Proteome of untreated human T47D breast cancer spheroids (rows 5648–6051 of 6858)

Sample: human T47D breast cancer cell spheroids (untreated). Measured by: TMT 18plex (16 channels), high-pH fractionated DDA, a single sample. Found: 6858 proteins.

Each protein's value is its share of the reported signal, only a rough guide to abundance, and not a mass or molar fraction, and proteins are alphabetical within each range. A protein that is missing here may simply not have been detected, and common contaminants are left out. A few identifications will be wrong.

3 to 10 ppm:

| gene name | protein name |
| --- | --- |
| ABCC5 | ATP-binding cassette sub-family C member 5 |
| ABCD1 | ATP-binding cassette sub-family D member 1 |
| ABHD17B | Alpha/beta hydrolase domain-containing protein 17B |
| ACTBL2 | Beta-actin-like protein 2 |
| AFAP1 | Actin filament-associated protein 1 |
| AFF3 | AF4/FMR2 family member 3 |
| AGO1 | Protein argonaute-1 |
| AGTPBP1 | Cytosolic carboxypeptidase 1 |
| AJUBA | LIM domain-containing protein ajuba |
| ALG12 | Dol-P-Man:Man(7)GlcNAc(2)-PP-Dol alpha-1,6-mannosyltransferase |
| AMBRA1 | Activating molecule in BECN1-regulated autophagy protein 1 |
| AMOT | Angiomotin |
| AP4B1 | AP-4 complex subunit beta-1 |
| AP5S1 | AP-5 complex subunit sigma-1 |
| APOBEC3F | DNA dC->dU-editing enzyme APOBEC-3F |
| ARFRP1 | ADP-ribosylation factor-related protein 1 |
| ARHGAP23 | Rho GTPase-activating protein 23 |
| ARHGAP4 | Rho GTPase-activating protein 4 |
| ARHGEF37 | Rho guanine nucleotide exchange factor 37 |
| ARHGEF40 | Rho guanine nucleotide exchange factor 40 |
| ARL14EP | ARL14 effector protein |
| ARNT | Aryl hydrocarbon receptor nuclear translocator |
| ARSB | Arylsulfatase B |
| ASRGL1 | Isoaspartyl peptidase/L-asparaginase |
| ATG12 | Ubiquitin-like protein ATG12 |
| ATG4B | Cysteine protease ATG4B |
| ATP6V1F | V-type proton ATPase subunit F |
| B9D1 | B9 domain-containing protein 1 |
| BAG4 | BAG family molecular chaperone regulator 4 |
| BARD1 | BRCA1-associated RING domain protein 1 |
| BLOC1S5 | Biogenesis of lysosome-related organelles complex 1 subunit 5 |
| BLTP1 | Bridge-like lipid transfer protein family member 1 |
| BMPR2 | Bone morphogenetic protein receptor type-2 |
| BNC2 | Zinc finger protein basonuclin-2 |
| BRD1 | Bromodomain-containing protein 1 |
| BRMS1L | Breast cancer metastasis-suppressor 1-like protein |
| C1orf174 | UPF0688 protein C1orf174 |
| CA4 | Carbonic anhydrase 4 |
| CACFD1 | Calcium channel flower homolog |
| CACNA2D1 | Voltage-dependent calcium channel subunit alpha-2/delta-1 |
| CACTIN | Splicing factor Cactin |
| CAMK4 | Calcium/calmodulin-dependent protein kinase type IV |
| CBX2 | Chromobox protein homolog 2 |
| CCDC168 | Leucine-rich repeat transmembrane protein CCDC168 |
| CCDC174 | Coiled-coil domain-containing protein 174 |
| CCDC77 | Coiled-coil domain-containing protein 77 |
| CCND1 | G1/S-specific cyclin-D1 |
| CCNDBP1 | Cyclin-D1-binding protein 1 |
| CCNL2 | Cyclin-L2 |
| CDH3 | Cadherin-3 |
| CDK5RAP1 | Mitochondrial tRNA methylthiotransferase CDK5RAP1 |
| CDKN1A | Cyclin-dependent kinase inhibitor 1 |
| CDKN3 | Cyclin-dependent kinase inhibitor 3 |
| CEP135 | Centrosomal protein of 135 kDa |
| CEP192 | Centrosomal protein of 192 kDa |
| CEP41 | Centrosomal protein of 41 kDa |
| CERS6 | Ceramide synthase 6 |
| CHN1 | N-chimaerin |
| CHPF | Chondroitin sulfate synthase 2 |
| CHSY1 | Chondroitin sulfate synthase 1 |
| CHTF18 | Chromosome transmission fidelity protein 18 homolog |
| CIAO2B | Cytosolic iron-sulfur assembly component 2B |
| CLCN5 | H(+)/Cl(-) exchange transporter 5 |
| CLK2 | Dual specificity protein kinase CLK2 |
| CLSPN | Claspin |
| CNKSR1 | Connector enhancer of kinase suppressor of ras 1 |
| CNOT4 | CCR4-NOT transcription complex subunit 4 |
| CNTRL | Centriolin |
| COBLL1 | Cordon-bleu protein-like 1 |
| COMMD8 | COMM domain-containing protein 8 |
| COP1 | E3 ubiquitin-protein ligase COP1 |
| COQ8B | Atypical kinase COQ8B, mitochondrial |
| CRYBG3 | Very large A-kinase anchor protein |
| CTAGE1 | cTAGE family member 2 |
| CTC1 | CST complex subunit CTC1 |
| CUTA | Protein CutA |
| CYB561A3 | Lysosomal membrane ascorbate-dependent ferrireductase CYB561A3 |
| CYB5R2 | NADH-cytochrome b5 reductase 2 |
| CYB5R4 | Cytochrome b5 reductase 4 |
| CYFIP2 | Cytoplasmic FMR1-interacting protein 2 |
| CYTH2 | Cytohesin-2 |
| D2HGDH | D-2-hydroxyglutarate dehydrogenase, mitochondrial |
| DCAF15 | DDB1- and CUL4-associated factor 15 |
| DCP1B | mRNA-decapping enzyme 1B |
| DCUN1D3 | DCN1-like protein 3 |
| DDX11L8 | Putative ATP-dependent DNA helicase DDX11-like protein 8 |
| DDX60L | Probable ATP-dependent RNA helicase DDX60-like |
| DENND4A | C-myc promoter-binding protein |
| DENND6A | Protein DENND6A |
| DGCR8 | Microprocessor complex subunit DGCR8 |
| DHX35 | Probable ATP-dependent RNA helicase DHX35 |
| DNA2 | DNA replication ATP-dependent helicase/nuclease DNA2 |
| DNAH3 | Dynein axonemal heavy chain 3 |
| DNAJC17 | DnaJ homolog subfamily C member 17 |
| DNM3 | Dynamin-3 |
| DNMT3A | DNA (cytosine-5)-methyltransferase 3A |
| DOT1L | Histone-lysine N-methyltransferase, H3 lysine-79 specific |
| DPP8 | Dipeptidyl peptidase 8 |
| DPY19L1 | Protein C-mannosyl-transferase DPY19L1 |
| DPY19L4 | Probable C-mannosyltransferase DPY19L4 |
| DSTYK | Dual serine/threonine and tyrosine protein kinase |
| DTL | Denticleless protein homolog |
| DYM | Dymeclin |
| EEIG1 | Early estrogen-induced gene 1 protein |
| EEPD1 | Endonuclease/exonuclease/phosphatase family domain-containing protein 1 |
| EIF2AK1 | Eukaryotic translation initiation factor 2-alpha kinase 1 |
| ENSEMBL:ENSBTAP00000038329 | (Bos taurus) 9 kDa protein |
| ENTPD6 | Ectonucleoside triphosphate diphosphohydrolase 6 |
| EOGT | EGF domain-specific O-linked N-acetylglucosamine transferase |
| ERBB3 | Receptor tyrosine-protein kinase erbB-3 |
| ERCC1 | DNA excision repair protein ERCC-1 |
| ERCC5 | DNA excision repair protein ERCC-5 |
| ESR1 | Estrogen receptor |
| ESRRA | Steroid hormone receptor ERR1 |
| EXT1 | Exostosin-1 |
| F8A1 | 40-kDa huntingtin-associated protein |
| FAM111B | Serine protease FAM111B |
| FAM83G | Protein FAM83G |
| FARP2 | FERM, ARHGEF and pleckstrin domain-containing protein 2 |
| FBH1 | F-box DNA helicase 1 |
| FBXL4 | F-box/LRR-repeat protein 4 |
| FBXO2 | F-box only protein 2 |
| FBXW11 | F-box/WD repeat-containing protein 11 |
| FCF1 | rRNA-processing protein FCF1 homolog |
| FERRY3 | Ferry endosomal RAB5 effector complex subunit 3 |
| FGFR3 | Fibroblast growth factor receptor 3 |
| FHIT | Bis(5'-adenosyl)-triphosphatase |
| FIGNL1 | Fidgetin-like protein 1 |
| FOXP4 | Forkhead box protein P4 |
| FTSJ1 | tRNA (cytidine(32)/guanosine(34)-2'-O)-methyltransferase |
| GALNT10 | Polypeptide N-acetylgalactosaminyltransferase 10 |
| GATC | Glutamyl-tRNA(Gln) amidotransferase subunit C, mitochondrial |
| GEMIN8 | Gem-associated protein 8 |
| GGT5 | Glutathione hydrolase 5 proenzyme |
| GMEB1 | Glucocorticoid modulatory element-binding protein 1 |
| GMIP | GEM-interacting protein |
| GNAO1 | Guanine nucleotide-binding protein G(o) subunit alpha |
| GNAQ | Guanine nucleotide-binding protein G(q) subunit alpha |
| GON4L | GON-4-like protein |
| GON7 | EKC/KEOPS complex subunit GON7 |
| GPAT3 | Glycerol-3-phosphate acyltransferase 3 |
| GRAMD2B | GRAM domain-containing protein 2B |
| GRAMD4 | GRAM domain-containing protein 4 |
| HAUS2 | HAUS augmin-like complex subunit 2 |
| HAUS4 | HAUS augmin-like complex subunit 4 |
| HEMK2 | Methyltransferase HEMK2 |
| HGSNAT | Heparan-alpha-glucosaminide N-acetyltransferase |
| HINT2 | Adenosine 5'-monophosphoramidase HINT2 |
| HLA-H | Putative HLA class I histocompatibility antigen, alpha chain H |
| HYCC2 | Hyccin 2 |
| HYDIN | Hydrocephalus-inducing protein homolog |
| IBTK | Inhibitor of Bruton tyrosine kinase |
| IDNK | Probable gluconokinase |
| IDUA | Alpha-L-iduronidase |
| IFT122 | Intraflagellar transport protein 122 homolog |
| IFT172 | Intraflagellar transport protein 172 homolog |
| IFT46 | Intraflagellar transport protein 46 homolog |
| IFT52 | Intraflagellar transport protein 52 homolog |
| IFT74 | Intraflagellar transport protein 74 homolog |
| IGSF8 | Immunoglobulin superfamily member 8 |
| IKBKE | Inhibitor of nuclear factor kappa-B kinase subunit epsilon |
| IMP3 | U3 small nucleolar ribonucleoprotein protein IMP3 |
| ING2 | Inhibitor of growth protein 2 |
| INPP4A | Inositol polyphosphate-4-phosphatase type I A |
| INPP5D | Phosphatidylinositol 3,4,5-trisphosphate 5-phosphatase 1 |
| ITGA1 | Integrin alpha-1 |
| JADE2 | E3 ubiquitin-protein ligase Jade-2 |
| JMJD8 | JmjC domain-containing protein 8 |
| JUND | Transcription factor JunD |
| KAT2A | Histone acetyltransferase KAT2A |
| KDM2B | Lysine-specific demethylase 2B |
| KDM6A | Lysine-specific demethylase 6A |
| KHDC4 | KH homology domain-containing protein 4 |
| KIAA0513 | Uncharacterized protein KIAA0513 |
| KIF21B | Kinesin-like protein KIF21B |
| KIF3C | Kinesin-like protein KIF3C |
| KLHDC2 | Kelch domain-containing protein 2 |
| KLHL4 | Kelch-like protein 4 |
| KLHL7 | Kelch-like protein 7 |
| KMT2B | Histone-lysine N-methyltransferase 2B |
| KMT2C | Histone-lysine N-methyltransferase 2C |
| L3MBTL2 | Lethal(3)malignant brain tumor-like protein 2 |
| LIG4 | DNA ligase 4 |
| LIMK1 | LIM domain kinase 1 |
| LIN9 | Protein lin-9 homolog |
| LLPH | Protein LLP homolog |
| LONP2 | Lon protease homolog 2, peroxisomal |
| LRCH4 | Leucine-rich repeat and calponin homology domain-containing protein 4 |
| LRRC14 | Leucine-rich repeat-containing protein 14 |
| LYST | Lysosomal-trafficking regulator |
| MAML1 | Mastermind-like protein 1 |
| MANEA | Glycoprotein endo-alpha-1,2-mannosidase |
| MAP2 | Microtubule-associated protein 2 |
| MAP2K6 | Dual specificity mitogen-activated protein kinase kinase 6 |
| MAP7D3 | MAP7 domain-containing protein 3 |
| MAST2 | Microtubule-associated serine/threonine-protein kinase 2 |
| MBD1 | Methyl-CpG-binding domain protein 1 |
| MBD4 | Methyl-CpG-binding domain protein 4 |
| MCC | Colorectal mutant cancer protein |
| MCL1 | Induced myeloid leukemia cell differentiation protein Mcl-1 |
| MCOLN1 | Mucolipin-1 |
| MCUB | Calcium uniporter regulatory subunit MCUb, mitochondrial |
| MED6 | Mediator of RNA polymerase II transcription subunit 6 |
| MELK | Maternal embryonic leucine zipper kinase |
| MFSD1 | Lysosomal dipeptide transporter MFSD1 |
| MFSD14A | Hippocampus abundant transcript 1 protein |
| MGA | MAX gene-associated protein |
| MICAL2 | [F-actin]-monooxygenase MICAL2 |
| MIEN1 | Migration and invasion enhancer 1 |
| MIGA1 | Mitoguardin 1 |
| MIS12 | Protein MIS12 homolog |
| MKLN1 | Muskelin |
| MLLT10 | Protein AF-10 |
| MORC4 | MORC family CW-type zinc finger protein 4 |
| MRPS12 | Small ribosomal subunit protein uS12m |
| MRPS17 | Small ribosomal subunit protein uS17m |
| MTMR3 | Phosphatidylinositol-3,5-bisphosphate 3-phosphatase MTMR3 |
| MTMR6 | Phosphatidylinositol-3,5-bisphosphate 3-phosphatase MTMR6 |
| MTSS1 | Protein MTSS 1 |
| MYO9A | Unconventional myosin-IXa |
| NAA16 | N-alpha-acetyltransferase 16, NatA auxiliary subunit |
| NAGPA | N-acetylglucosamine-1-phosphodiester alpha-N-acetylglucosaminidase |
| NAPB | Beta-soluble NSF attachment protein |
| NAT14 | Probable N-acetyltransferase 14 |
| NBEA | Neurobeachin |
| NCK2 | Cytoplasmic protein NCK2 |
| NEDD1 | Protein NEDD1 |
| NEK5 | Serine/threonine-protein kinase Nek5 |
| NFKBIA | NF-kappa-B inhibitor alpha |
| NFXL1 | NF-X1-type zinc finger protein NFXL1 |
| NKIRAS2 | NF-kappa-B inhibitor-interacting Ras-like protein 2 |
| NME6 | Nucleoside diphosphate kinase 6 |
| NRBF2 | Nuclear receptor-binding factor 2 |
| NSMAF | Protein FAN |
| NSUN4 | 5-cytosine rRNA methyltransferase NSUN4 |
| NTAN1 | Protein N-terminal asparagine amidohydrolase |
| NTHL1 | Endonuclease III-like protein 1 |
| NVL | Nuclear valosin-containing protein-like |
| ODF2 | Outer dense fiber protein 2 |
| OLFM1 | Noelin |
| OMA1 | Metalloendopeptidase OMA1, mitochondrial |
| ORC5 | Origin recognition complex subunit 5 |
| OSBP2 | Oxysterol-binding protein 2 |
| OXNAD1 | Oxidoreductase NAD-binding domain-containing protein 1 |
| P4HTM | Transmembrane prolyl 4-hydroxylase |
| PAAT | ATPase PAAT |
| PCDHGC3 | Protocadherin gamma-C3 |
| PDZD8 | PDZ domain-containing protein 8 |
| PGM5 | Phosphoglucomutase-like protein 5 |
| PHAF1 | Phagosome assembly factor 1 |
| PHLDA3 | Pleckstrin homology-like domain family A member 3 |
| PHRF1 | PHD and RING finger domain-containing protein 1 |
| PIGA | Phosphatidylinositol N-acetylglucosaminyltransferase subunit A |
| PIP4K2A | Phosphatidylinositol 5-phosphate 4-kinase type-2 alpha |
| PJA2 | E3 ubiquitin-protein ligase Praja-2 |
| PKD2 | Polycystin-2 |
| PLEKHA3 | Pleckstrin homology domain-containing family A member 3 |
| PLEKHH3 | Pleckstrin homology domain-containing family H member 3 |
| PLEKHM1 | Pleckstrin homology domain-containing family M member 1 |
| PLEKHO2 | Pleckstrin homology domain-containing family O member 2 |
| PMS1 | PMS1 protein homolog 1 |
| POF1B | Protein POF1B |
| POLE3 | DNA polymerase epsilon subunit 3 |
| POLG | DNA polymerase subunit gamma-1 |
| POMGNT1 | Protein O-linked-mannose beta-1,2-N-acetylglucosaminyltransferase 1 |
| POMGNT2 | Protein O-linked-mannose beta-1,4-N-acetylglucosaminyltransferase 2 |
| PPP1R9A | Neurabin-1 |
| PRDM15 | PR domain zinc finger protein 15 |
| PRMT6 | Protein arginine N-methyltransferase 6 |
| PRMT9 | Protein arginine N-methyltransferase 9 |
| PROCR | Endothelial protein C receptor |
| PRPF18 | Pre-mRNA-splicing factor 18 |
| PRPF40B | Pre-mRNA-processing factor 40 homolog B |
| PTAR1 | Protein prenyltransferase alpha subunit repeat-containing protein 1 |
| PTBP2 | Polypyrimidine tract-binding protein 2 |
| PTER | N-acetyltaurine hydrolase |
| PTK2B | Protein-tyrosine kinase 2-beta |
| PTK6 | Protein-tyrosine kinase 6 |
| PTOV1 | Prostate tumor-overexpressed gene 1 protein |
| PTTG1IP | Pituitary tumor-transforming gene 1 protein-interacting protein |
| Q1RMK2 | (Bos taurus) IGHM protein |
| QTRT1 | Queuine tRNA-ribosyltransferase catalytic subunit 1 |
| RAC3 | Ras-related C3 botulinum toxin substrate 3 |
| RALGPS2 | Ras-specific guanine nucleotide-releasing factor RalGPS2 |
| RBBP8NL | RBBP8 N-terminal-like protein |
| RBIS | Ribosomal biogenesis factor |
| RBP1 | Retinol-binding protein 1 |
| RCCD1 | RCC1 domain-containing protein 1 |
| REEP4 | Receptor expression-enhancing protein 4 |
| REL | Proto-oncogene c-Rel |
| REPIN1 | DNA-binding protein REPIN1 |
| RERE | Arginine-glutamic acid dipeptide repeats protein |
| RGS3 | Regulator of G-protein signaling 3 |
| RHBDF2 | Inactive rhomboid protein 2 |
| RHOF | Rho-related GTP-binding protein RhoF |
| RLF | Zinc finger protein Rlf |
| RLIG1 | RNA ligase 1 |
| RNF170 | E3 ubiquitin-protein ligase RNF170 |
| RP9 | Retinitis pigmentosa 9 protein |
| RPS6KB2 | Ribosomal protein S6 kinase beta-2 |
| RUNX2 | Runt-related transcription factor 2 |
| RYBP | RING1 and YY1-binding protein |
| RYR3 | Ryanodine receptor 3 |
| SCAP | Sterol regulatory element-binding protein cleavage-activating protein |
| SCAPER | S phase cyclin A-associated protein in the endoplasmic reticulum |
| SDHD | Succinate dehydrogenase [ubiquinone] cytochrome b small subunit, mitochondrial |
| SEMA4C | Semaphorin-4C |
| SERINC5 | Serine incorporator 5 |
| SERPINB5 | Serpin B5 |
| SGMS2 | Phosphatidylcholine:ceramide cholinephosphotransferase 2 |
| SH3BP1 | SH3 domain-binding protein 1 |
| SH3BP5 | SH3 domain-binding protein 5 |
| SH3PXD2A | SH3 and PX domain-containing protein 2A |
| SIK3 | Serine/threonine-protein kinase SIK3 |
| SIKE1 | Suppressor of IKBKE 1 |
| SIRT6 | NAD-dependent protein deacylase sirtuin-6 |
| SLC25A25 | Mitochondrial adenyl nucleotide antiporter SLC25A25 |
| SLC30A6 | Zinc transporter 6 |
| SLC40A1 | Ferroportin |
| SLC66A2 | Solute carrier family 66 member 2 |
| SLC6A14 | Sodium- and chloride-dependent neutral and basic amino acid transporter B(0+) |
| SLC9A1 | Sodium/hydrogen exchanger 1 |
| SMCR8 | Guanine nucleotide exchange protein SMCR8 |
| SNAPC5 | snRNA-activating protein complex subunit 5 |
| SNRNP27 | U4/U6.U5 small nuclear ribonucleoprotein 27 kDa protein |
| SNX11 | Sorting nexin-11 |
| SNX21 | Sorting nexin-21 |
| SOX13 | Transcription factor SOX-13 |
| SPA17 | Sperm surface protein Sp17 |
| SPAG1 | Sperm-associated antigen 1 |
| SPPL2B | Signal peptide peptidase-like 2B |
| SS18 | Protein SSXT |
| SSH2 | Protein phosphatase Slingshot homolog 2 |
| SSX2IP | Afadin- and alpha-actinin-binding protein |
| STEEP1 | STING ER exit protein |
| STXBP5 | Syntaxin-binding protein 5 |
| SYNC | Syncoilin |
| SYT5 | Synaptotagmin-5 |
| TADA2B | Transcriptional adapter 2-beta |
| TADA3 | Transcriptional adapter 3 |
| TANK | TRAF family member-associated NF-kappa-B activator |
| TASP1 | Threonine aspartase 1 |
| TCAF2 | TRPM8 channel-associated factor 2 |
| TDP2 | Tyrosyl-DNA phosphodiesterase 2 |
| TENT4B | Terminal nucleotidyltransferase 4B |
| THAP12 | 52 kDa repressor of the inhibitor of the protein kinase |
| TMEM131 | Transmembrane protein 131 |
| TMEM164 | Transmembrane protein 164 |
| TMEM177 | Transmembrane protein 177 |
| TNFRSF10A | Tumor necrosis factor receptor superfamily member 10A |
| TNK2 | Activated CDC42 kinase 1 |
| TOR2A | Torsin-2A |
| TPCN1 | Two pore channel protein 1 |
| TRAPPC2B | Trafficking protein particle complex subunit 2B |
| TRAPPC6B | Trafficking protein particle complex subunit 6B |
| TRIM41 | E3 ubiquitin-protein ligase TRIM41 |
| TRMT10A | tRNA methyltransferase 10 homolog A |
| TRMT11 | tRNA (guanine(10)-N(2))-methyltransferase TRMT11 |
| TRMT61B | tRNA (adenine(58)-N(1))-methyltransferase, mitochondrial |
| TRUB2 | Pseudouridylate synthase TRUB2, mitochondrial |
| TSC22D2 | TSC22 domain family protein 2 |
| TSPAN14 | Tetraspanin-14 |
| TSPAN6 | Tetraspanin-6 |
| TSPYL5 | Testis-specific Y-encoded-like protein 5 |
| TUBB2B | Tubulin beta-2B chain |
| TUSC1 | Tumor suppressor candidate gene 1 protein |
| TUSC2 | Tumor suppressor candidate 2 |
| TUT4 | Terminal uridylyltransferase 4 |
| TXNDC11 | Thioredoxin domain-containing protein 11 |
| TXNDC15 | Thioredoxin domain-containing protein 15 |
| TXNDC16 | Thioredoxin domain-containing protein 16 |
| UBA7 | Ubiquitin-like modifier-activating enzyme 7 |
| UBE2E2 | Ubiquitin-conjugating enzyme E2 E2 |
| UBE2J1 | Ubiquitin-conjugating enzyme E2 J1 |
| ULBP2 | UL16-binding protein 2 |
| ULK3 | Serine/threonine-protein kinase ULK3 |
| USP20 | Ubiquitin carboxyl-terminal hydrolase 20 |
| USP3 | Ubiquitin carboxyl-terminal hydrolase 3 |
| UTP11 | Probable U3 small nucleolar RNA-associated protein 11 |
| VAMP4 | Vesicle-associated membrane protein 4 |
| VPS13B | Intermembrane lipid transfer protein VPS13B |
| WBP4 | WW domain-binding protein 4 |
| WDR24 | GATOR2 complex protein WDR24 |
| WDR45B | WD repeat domain phosphoinositide-interacting protein 3 |
| WDSUB1 | WD repeat, SAM and U-box domain-containing protein 1 |
| WEE1 | Wee1-like protein kinase |
| WHR1 | Winged helix repair factor 1 |
| WWC1 | Protein KIBRA |
| WWP1 | NEDD4-like E3 ubiquitin-protein ligase WWP1 |
| YEATS2 | YEATS domain-containing protein 2 |
| YEATS4 | YEATS domain-containing protein 4 |
| ZBTB10 | Zinc finger and BTB domain-containing protein 10 |
| ZBTB38 | Zinc finger and BTB domain-containing protein 38 |
| ZCCHC3 | Zinc finger CCHC domain-containing protein 3 |
| ZDHHC21 | Palmitoyltransferase ZDHHC21 |
| ZFTRAF1 | Zinc finger TRAF-type-containing protein 1 |
| ZNF451 | E3 SUMO-protein ligase ZNF451 |
| ZNF593 | Zinc finger protein 593 |
| ZNF609 | Zinc finger protein 609 |
| ZNF668 | Zinc finger protein 668 |
| ZNF768 | Zinc finger protein 768 |
| ZNG1C | Zinc-regulated GTPase metalloprotein activator 1C |
| ZNHIT6 | Box C/D snoRNA protein 1 |
| ZZZ3 | ZZ-type zinc finger-containing protein 3 |